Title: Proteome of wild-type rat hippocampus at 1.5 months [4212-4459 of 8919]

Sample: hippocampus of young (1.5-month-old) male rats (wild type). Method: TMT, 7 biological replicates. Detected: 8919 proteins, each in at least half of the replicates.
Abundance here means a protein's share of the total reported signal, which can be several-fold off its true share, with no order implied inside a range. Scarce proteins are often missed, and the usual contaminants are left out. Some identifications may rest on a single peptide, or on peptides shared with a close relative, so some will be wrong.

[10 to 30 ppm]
gene_name,description
Aagab,Alpha- and gamma-adaptin-binding protein p34
Aamp,"Angio-associated, migratory cell protein"
Abl1,Tyrosine-protein kinase
Abracl,
Acadsb,"Short/branched chain specific acyl-CoA dehydrogenase, mitochondrial"
Acot1,Acyl-coenzyme A thioesterase 1
Acot8,Acyl-coenzyme A thioesterase 8
Adi1,Acireductone dioxygenase
Akr1c15,Aldo-keto reductase family 1 member C15
Akr1e2,"1,5-anhydro-D-fructose reductase"
Alg5,
Amacr,Alpha-methylacyl-CoA racemase
Amfr,E3 ubiquitin-protein ligase AMFR
Amz2,Archaemetzincin-2
Anapc1,Anaphase promoting complex subunit 1
Angel2,Angel homolog 2
Ap1g2,Junctophilin
Armh3,Armadillo-like helical domain containing 3
Asic1,Acid-sensing ion channel 1
Atg5,Autophagy protein 5
Atp6v1g1,V-type proton ATPase subunit G
Bcam,Basal cell adhesion molecule
Bcas2,Pre-mRNA-splicing factor SPF27
Bcl11b,BCL11 transcription factor B
Bloc1s1,Biogenesis of lysosome-related organelles complex 1 subunit 1
Bok,Bcl-2-related ovarian killer protein
Bspry,B box and SPRY domain-containing protein
C1h19orf12,Similar to human chromosome 19 open reading frame 12
C2h1orf52,Similar to human chromosome 1 open reading frame 52
Cavin3,Caveolae-associated protein 3
Cbarp,CACN subunit beta associated regulatory protein
Ccdc186,Coiled-coil domain containing 186
Ccdc28a,Coiled-coil domain containing 28A
Ccdc9,Coiled-coil domain containing 9
Cd82,
Cdk18,Cyclin-dependent kinase 18
Cdo1,Cysteine dioxygenase type 1
Celf5,"CUGBP, Elav-like family member 5"
Champ1,
Ciao3,Cytosolic iron-sulfur assembly component 3
Clcc1,Chloride channel CLIC-like protein 1
Cnst,"Consortin, connexin sorting protein"
Commd7,COMM domain containing 7
Coq10a,"Coenzyme Q-binding protein COQ10 homolog B, mitochondrial"
Coro6,Coronin-6
Crlf3,Cytokine receptor-like factor 3
Ctsh,Pro-cathepsin H
Cuta,Protein CutA
Cyb5b,Cytochrome b5 type B
Dhrs1,Dehydrogenase/reductase SDR family member 1
Dnajc27,DnaJ homolog subfamily C member 27
Doc2a,Double C2-like domain-containing protein alpha
Dvl3,Dishevelled segment polarity protein 3
Eepd1,Endonuclease/exonuclease/phosphatase family domain-containing protein 1
Efnb2,
Eif2b1,Translation initiation factor eIF2B subunit alpha
Elac2,Zinc phosphodiesterase ELAC protein 2
Eloa,Elongin-A
Eml6,EMAP like 6
Epb41l5,Band 4.1-like protein 5
Epdr1,Mammalian ependymin-related protein 1
Exosc1,Exosome complex component CSL4
Extl2,Exostosin-like 2
Fads2,Acyl-CoA 6-desaturase
Fam219a,"Family with sequence similarity 219, member A"
Fam98c,"Family with sequence similarity 98, member C"
Fbxl15,F-box/LRR-repeat protein 15
Fez1,Fasciculation and elongation protein zeta-1
Focad,Focadhesin
Galnt16,Polypeptide N-acetylgalactosaminyltransferase
Ganc,"Glucosidase, alpha; neutral C"
Gar1,
Gca,Grancalcin
Gfpt1,Glutamine--fructose-6-phosphate aminotransferase [isomerizing] 1
Gng4,
Gns,N-acetylglucosamine-6-sulfatase
Golga7b,"Golgin A7 family, member B"
Gpkow,G-patch domain and KOW motifs-containing protein
Gtf2a2,Transcription initiation factor IIA subunit 2
Hap1,Huntingtin-associated protein 1
Hdac1,Histone deacetylase 1
Hist3h2bb,
Hk2,Hexokinase-2
Hm13,
Hmg20a,High mobility group protein 20A
Hnmt,Histamine N-methyltransferase
Hook1,Hook microtubule-tethering protein 1
Iba57,"Iron-sulfur cluster assembly factor IBA57, mitochondrial"
Il1rapl1,Interleukin-1 receptor accessory protein-like 1
Iqcb1,IQ motif containing B1
Irag1,"Inositol 1,4,5-triphosphate receptor associated 1"
Irf2bpl,Interferon regulatory factor 2 binding protein-like
Islr2,Immunoglobulin superfamily containing leucine-rich repeat protein 2
Itga7,Integrin alpha-7
Jakmip2,Janus kinase and microtubule interacting protein 2
Kbtbd2,Kelch repeat and BTB domain containing 2
Kcnb1,Potassium voltage-gated channel subfamily B member 1
Kcnc2,Voltage-gated potassium channel KCNC2
Kcnc3,Potassium voltage-gated channel subfamily C member 3
Kdelr1,ER lumen protein-retaining receptor 1
Klhl9,Kelch-like 9 (Drosophila)
Lamtor2,
Ldah,Lipid droplet-associated hydrolase
Lman2l,"Lectin, mannose-binding 2-like"
LOC100911027,
LOC108348103,
Lpcat1,Lysophosphatidylcholine acyltransferase 1
Lpin2,phosphatidate phosphatase
Lrfn1,Leucine-rich repeat and fibronectin type III domain-containing protein 1
Lrrc73,Leucine-rich repeat-containing protein 73
Lrrc8c,Volume-regulated anion channel subunit LRRC8C
Lrrfip1,Leucine-rich repeat flightless-interacting protein 1
Lrrtm2,Leucine-rich repeat transmembrane neuronal protein 2
Luc7l,
Lyplal1,palmitoyl-protein hydrolase
Lyrm7,Complex III assembly factor LYRM7
Magee1,Melanoma-associated antigen E1
Man2a2,Alpha-mannosidase
Manba,Beta-mannosidase
Map2k5,Dual specificity mitogen-activated protein kinase kinase 5
Map2k7,Dual specificity mitogen-activated protein kinase kinase 7
Map3k20,Mitogen-activated protein kinase kinase kinase 20
Mapk1ip1l,MAPK-interacting and spindle-stabilizing protein-like
Mapkapk2,
Marchf5,E3 ubiquitin-protein ligase MARCHF5
Mboat7,Leukocyte receptor cluster member 4
Mcee,Methylmalonyl CoA epimerase
Mcf2l,MCF.2 cell line derived transforming sequence-like
Mfn1,Mitofusin-1
Mindy1,Ubiquitin carboxyl-terminal hydrolase MINDY-1
Mkln1,Muskelin
Mllt11,Protein AF1q
Mmaa,Metabolism of cobalamin associated A
Mmrn2,Multimerin-2
Mob1b,MOB kinase activator 1B
Mpdu1,Mannose-P-dolichol utilization defect 1 protein
Mre11,Double-strand break repair protein MRE11
Mrpl3,Large ribosomal subunit protein uL3m
Mrpl44,
Mrpl46,Large ribosomal subunit protein mL46
Mrps16,Small ribosomal subunit protein bS16m
Mrps17,
Mtres1,Mitochondrial transcription rescue factor 1
Napepld,N-acyl-phosphatidylethanolamine-hydrolyzing phospholipase D
Ncstn,Nicastrin
Nlgn1,Neuroligin-1
Ntng1,Netrin-G1
Ntng2,Netrin G2
P2rx7,P2X purinoceptor 7
Paf1,RNA polymerase II-associated factor 1 homolog
Paox,
Parl,"Presenilin-associated rhomboid-like protein, mitochondrial"
Pcid2,PCI domain-containing protein 2
Pcyt1b,choline-phosphate cytidylyltransferase
Pde12,"2',5'-phosphodiesterase 12"
Pdzd11,
Phactr2,Phosphatase and actin regulator 2
Pigu,GPI-anchor transamidase component PIGU
Pik3c2a,Phosphatidylinositol 4-phosphate 3-kinase C2 domain-containing subunit alpha
Pip4p1,"Type 1 phosphatidylinositol 4,5-bisphosphate 4-phosphatase"
Pkia,cAMP-dependent protein kinase inhibitor alpha
Plekha7,Pleckstrin homology domain containing A7
Plin4,Perilipin 4
Porcn,Protein-serine O-palmitoleoyltransferase porcupine
Ppp1r8,
Ppp2r1b,Serine/threonine-protein phosphatase 2A 65 kDa regulatory subunit A beta isoform
Ppp2r5c,
Ppp6r1,
Prkg2,cGMP-dependent protein kinase 2
Prtfdc1,
Psmd10,26S proteasome non-ATPase regulatory subunit 10
Ptdss2,Phosphatidylserine synthase 2
Ptgfrn,Prostaglandin F2 receptor inhibitor
Pym1,"PYM homolog 1, exon junction complex associated factor"
Qng1,Queuosine 5'-phosphate N-glycosylase/hydrolase
Rab13,Ras-related protein Rab-13
Rab34,Ras-related protein Rab-34
Rac3,Rac family small GTPase 3
Rars2,"Probable arginine--tRNA ligase, mitochondrial"
Retreg2,Reticulophagy regulator family member 2
Rnf11l1,
Rnf20,E3 ubiquitin protein ligase
Rps6kc1,Ribosomal protein S6 kinase delta-1
Rwdd1,RWD domain-containing protein 1
Rwdd4,RWD domain-containing protein 4
Samd14,Sterile alpha motif domain-containing protein 14
Samd9,Sterile alpha motif domain containing 9
Sbno1,Protein strawberry notch homolog 1
Scaf4,SR-related and CTD-associated factor 4
Sdc4,Syndecan-4
Sdf2,Stromal cell derived factor 2
Selenom,Selenoprotein M
Selenow,Selenoprotein W
Shc3,SHC adaptor protein 3
Slc20a1,Sodium-dependent phosphate transporter 1
Slc25a19,Mitochondrial thiamine pyrophosphate carrier
Slc4a2,Anion exchange protein 2
Slitrk2,"SLIT and NTRK-like family, member 2"
Smad2,Mothers against decapentaplegic homolog 2
Sntb2,Beta-2-syntrophin
Snx32,Sorting nexin
Spats2,"Spermatogenesis associated, serine-rich 2"
Ssbp1,"Single-stranded DNA-binding protein, mitochondrial"
Ssr4,Translocon-associated protein subunit delta
Stk4,Serine/threonine-protein kinase 4
Stx5,Syntaxin-5
Sumf2,Inactive C-alpha-formylglycine-generating enzyme 2
Svip,Small VCP/p97-interacting protein
Synm,Synemin
Taco1,Translational activator of cytochrome c oxidase 1
Tamalin,General receptor for phosphoinositides 1-associated scaffold protein
Tbc1d10a,"TBC1 domain family, member 10a"
Tcf25,Transcription factor 25
Tex264,
Timm10b,Mitochondrial import inner membrane translocase subunit Tim10 B
Tinagl1,
Tmed8,
Tmeff1,Tomoregulin-1
Tmem109,Voltage-gated monoatomic cation channel TMEM109
Tmem143,Transmembrane protein 143
Tmem38a,Trimeric intracellular cation channel type A
Tmem43,Transmembrane protein 43
Tmem87a,Transmembrane protein 87A
Tmem9,
Tmlhe,"Trimethyllysine dioxygenase, mitochondrial"
Tnfrsf21,Tumor necrosis factor receptor superfamily member 21
Tpd52l1,Tumor protein D52-like 1
Tprkb,EKC/KEOPS complex subunit TPRKB
Trappc2,Trafficking protein particle complex 2
Trim36,RING-type E3 ubiquitin transferase
Trim67,Tripartite motif-containing 67
Trip4,Activating signal cointegrator 1
Trmt112,Multifunctional methyltransferase subunit TRM112-like protein
Tspan2,Tetraspanin-2
Ttc39c,Tetratricopeptide repeat protein 39C
Upf2,"UPF2, regulator of nonsense mediated mRNA decay"
Vasp,Vasodilator-stimulated phosphoprotein
Vkorc1l1,Vitamin K epoxide reductase complex subunit 1-like protein 1
Vps37c,VPS37C subunit of ESCRT-I
Wdr18,WD repeat-containing protein 18
Wdr54,WD repeat domain 54
Xrcc6,X-ray repair cross-complementing protein 6
Yy1,Transcription factor YY2
Zfp326,DBIRD complex subunit ZNF326
Zmym3,Zinc finger MYM-type containing 3
Znf365,Protein ZNF365
Zng1,Zinc-regulated GTPase metalloprotein activator 1
Zw10,Centromere/kinetochore protein zw10 homolog